== FAST kinase domain-containing protein 5, mitochondrial (Fastkd5), Mus musculus ==

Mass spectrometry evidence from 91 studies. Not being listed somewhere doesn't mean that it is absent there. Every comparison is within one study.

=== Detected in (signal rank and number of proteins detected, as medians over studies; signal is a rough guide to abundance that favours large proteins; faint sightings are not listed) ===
- ML-1 cells — rank 1800 of 7000 (1 study)
- KP-1 cells — rank 1400 of 3600 (1 study)
- KPK cells — rank 1700 of 3700 (1 study)
- N9 microglia — rank 2400 of 6300 (1 study)
- NSC-34 cells — rank 2500 of 6300 (1 study)
- spermatogonia — rank 2600 of 5900 (2 studies)
- hepatocytes — rank 3100 of 7700 (2 studies)
- colon epithelial cells — rank 3000 of 6200 (2 studies, 2800 to 3100)
- NIH-3T3 cells — rank 3100 of 6800 (1 study)
- MII oocytes — rank 2700 of 5200 (2 studies, 2500 to 2900)
- embryonic stem cells — rank 2900 of 5800 (8 studies, middle half 2500 to 3300)
- iKras PDAC cells — rank 2800 of 5100 (1 study)
- cardiomyocytes — rank 3000 of 5800 (2 studies, 2400 to 3600)
- heart — rank 2900 of 5300 (2 studies, 2100 to 3700)
- oocytes — rank 2500 of 3700 (1 study)
- mIMCD-3 cells — rank 2800 of 4700 (1 study)
- T cells — rank 3600 of 7400 (1 study)
- embryo head — rank 3700 of 7400 (1 study)
- somites — rank 3800 of 7500 (1 study)
- anterior presomitic mesoderm — rank 3800 of 7500 (1 study)
- BV-2 cells — rank 3400 of 6200 (3 studies, 2700 to 4000)
- embryo — rank 3300 of 5400 (2 studies, 3000 to 3500)
- IMG microglial cells — rank 3900 of 7700 (2 studies, 3300 to 4500)
- Hoxb8 progenitor cells — rank 3100 of 4800 (1 study)
- immortalized bone marrow-derived macrophages — rank 3500 of 5600 (2 studies, 3200 to 3700)
- gastruloids — rank 3300 of 5000 (1 study)
- MIN6 cells — rank 4300 of 8300 (1 study)
- LM3 cells — rank 3600 of 5800 (1 study)
- spinal cord stem cell cultures — rank 3300 of 4900 (1 study)
- CD8+ T cells — rank 4200 of 7400 (4 studies, 3900 to 4800)
- posterior presomitic mesoderm — rank 4200 of 7400 (1 study)
- pancreatic cancer cells — rank 4100 of 7100 (1 study)
- cortical astrocytes — rank 4000 of 6500 (1 study)
- round spermatids — rank 4200 of 7000 (1 study)
- embryonic fibroblasts — rank 4400 of 7700 (7 studies, 3100 to 6200)
- mini-oocytes — rank 3900 of 6000 (1 study)
- blood progenitor cells — rank 4800 of 8300 (1 study)
- Hepa 1-6 cells — rank 4700 of 7800 (1 study)
- liver — rank 4500 of 6900 (10 studies, middle half 3900 to 5000)
- hepatoma cells — rank 5100 of 8600 (1 study)
- cerebral cortex — rank 5300 of 8600 (1 study)
- lung fibroblasts — rank 4900 of 7100 (1 study)
- primary neurons — rank 5700 of 9200 (1 study)
- B cells — rank 5200 of 7500 (1 study)
- brain — rank 6400 of 11000 (1 study)

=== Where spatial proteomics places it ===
- mitochondrion — cortical neurons, liver, E14TG2a cells

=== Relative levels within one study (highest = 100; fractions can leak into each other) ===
- blastocyst 100, MII oocytes 97, 8-cell embryo 69, morula 54, down to late 2-cell embryo 42
- BV-2 cells 100, cultured microglia 8
- liver 100, kidney 93, brain 50
- fractions of 4T1 cells: blebbisomes 100, motile vesicles 41, 2800 g pellet 14, large extracellular vesicles 8

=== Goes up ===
- LPS and IL-4 (24 h) vs naive, in CD19+ B cells sorted from lymph nodes of adult C57BL/6 mice: 4.3x (n=3)
- anti-IgM (40 h) vs naive, in B cells purified from lymph nodes of adult C57BL/6 mice: 3x (n=3)
- anti-IgM + anti-CD40 (40 h) vs naive, in B cells purified from lymph nodes of adult C57BL/6 mice: 3.9x (n=3)
- anti-IgM + anti-CD40 + IL-4 (40 h) vs naive, in B cells purified from lymph nodes of adult C57BL/6 mice: 3.6x (n=3)
- anti-IgM + IL-4 (40 h) vs naive, in B cells purified from lymph nodes of adult C57BL/6 mice: 3.4x (n=3)
- CD3/CD28 activation for 24 h vs non-stimulated, empty vector, in primary CD4+ T cells from mice transduced with an empty vector: 1.8x (n=4)
- CD3/CD28 activation for 48 h vs non-stimulated, empty vector, in primary CD4+ T cells from mice transduced with an empty vector: 2.4x (n=4)
- CD3/CD28 stimulation for 48 h vs not stimulated, Foxk1 knockout, in CD8+ T cells from wild-type mice: 2.1x (n=4)
- CYLD-deficient vs wild-type, day 3 of reprogramming, in mouse embryonic fibroblasts and early iPSC colonies during reprogramming with Yamanaka factors: 1.8x (n=3)
- day 3 vs day 0 of reprogramming, CYLD-deficient, in mouse embryonic fibroblasts and early iPSC colonies during reprogramming with Yamanaka factors: 1.8x (n=3)
- 48 h of epiblast-like cell induction vs untreated, in mouse embryonic stem cells (E14TG2a) differentiated towards epiblast-like cells: 1.9x (n=4)
- 72 h vs 0 h, in mouse embryonic stem cell-derived gastruloids: 1.7x (n=3)
- LPS (24 h) vs untreated, in MARCKS knockout cells, in immortalized mouse macrophages with CRISPR MARCKS knockout: 3.3x (n=3)
- wild-type Citrobacter rodentium infection vs uninfected, in intestinal epithelial cells isolated from the colon of mice: 1.8x (n=2)
- liver-specific Lonp1 knockout vs wild type, in liver of mice: 1.7x (n=3)
- osmotic stress (sucrose 450 mosm/L, 24 h) vs control medium, both mock transfected, in mouse embryonic fibroblast (MEF) cells: quantified only in mock osmotic (n=5)
- postnatal day 15 vs day 10, in oocytes isolated from mouse ovaries: 5x (n=6)
- zygotene vs leptotene spermatocytes, in sorted male germ cells from mouse testis: 3.3x (n=3)

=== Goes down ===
- Myc knockout vs control, in splenic follicular B cells from mice, sorted and activated in culture with anti-IgM and IL-4 for 24 h: 2.1x (n=3)
- Usp30 knockout vs wild type, IL-2 maintained, in in vitro activated cytotoxic T lymphocytes from mouse, maintained in IL-2: 3.4x (n=4)
- epiblast-like stem cells (72 h) vs 2iL ground state, in mouse E14Tg2a embryonic stem cells: quantified only in 2iL ground state (n=3)
- 2iL to serum/LIF for 1 day vs 2iL, in mouse E14Tg2a embryonic stem cells: quantified only in 2iL ground state (n=3)
- heterozygous Chchd10 mutant knock-in vs wild type, in heart tissue of mice: 1.4x (n=4)
- differentiated enterocyte-like state (Wnt inhibition with IWP-2) vs crypt-like state (Wnt stimulation with CHIR99021), in mini-gut organoids grown from mouse Lgr5+ intestinal stem cells in Matrigel: 1.7x (n=3)
- differentiated (Wnt inhibition, IWP-2) vs crypt-like (Wnt stimulation, CHIR99021), in mini-gut organoids grown in Matrigel from mouse Lgr5+ intestinal stem cells: 1.5x (n=3)
- late 1-cell embryo vs MII oocyte, in mouse oocytes and preimplantation embryos: 1.7x (n=3)
- hepatocyte-specific Atg7 knockout vs control, in cytoplasmic fraction of livers from 3-month-old C57BL/6 mice: 2.2x
- tirapazamine-resistant subline (kept in 5 µM tirapazamine) vs parental line, in mouse MH22a hepatoma cells: 1.4x (n=3)
- Pkp2 conditional knockout vs control, in right ventricle of mice: 2.8x (n=5)

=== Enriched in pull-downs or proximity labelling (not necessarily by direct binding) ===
- ATG7(2) pull-down vs empty vector pull-down, in anti-FLAG pull-downs from Atg7 knockout mouse embryonic fibroblasts: quantified only in ATG7(2) bait (n=3)

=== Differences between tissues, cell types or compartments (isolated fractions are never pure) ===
- MoVes vs large EVs, in extracellular vesicles from mouse 4T1 breast cancer cells: 3.9x higher (n=3)
- kidney vs brain, in Mus musculus: 1.8x higher (n=2)
- liver vs brain, in Mus musculus: 2x higher (n=2)